== FAM129B Niban-like protein 1, Homo sapiens ==

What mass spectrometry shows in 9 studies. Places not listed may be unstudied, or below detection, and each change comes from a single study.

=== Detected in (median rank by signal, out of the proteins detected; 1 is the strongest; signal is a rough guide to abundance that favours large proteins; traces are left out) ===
  OKF6/TERT1 cells	rank 320 of 4100 (1 study)
  brain microvascular endothelial cells	rank 670 of 4400 (2 studies, 650 to 690)
  gingiva	rank 400 of 1400 (1 study)
  HGEK-16 gingival keratinocytes	rank 930 of 3100 (1 study)
  HGEK-16 gingival keratinocytes (Homo sapiens with Aggregatibacter actinomycetemcomitans)	rank 980 of 3300 (1 study)
  HGEK-16 gingival keratinocytes (Homo sapiens with Aggregatibacter aphrophilus with Aggregatibacter actinomycetemcomitans)	rank 1000 of 3300 (1 study)
  HGEK-16 gingival keratinocytes (Homo sapiens with Aggregatibacter aphrophilus)	rank 1000 of 3300 (1 study)
  iris	rank 1500 of 2800 (1 study)
  NALM-6 cells	rank 4000 of 8100 (1 study)

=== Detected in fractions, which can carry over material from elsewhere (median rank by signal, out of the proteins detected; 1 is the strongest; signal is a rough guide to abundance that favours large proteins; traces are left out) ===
  salivary pellicle, pellicle	rank 87 of 450 (1 study)
  brain microvascular endothelial cells, extracellular vesicles	rank 430 of 2900 (1 study)
  HIPEC cells, extracellular vesicles	rank 420 of 2200 (1 study)
  HIPEC cells, extracellular vesicles (Homo sapiens with Human betaherpesvirus 5)	rank 430 of 2300 (1 study)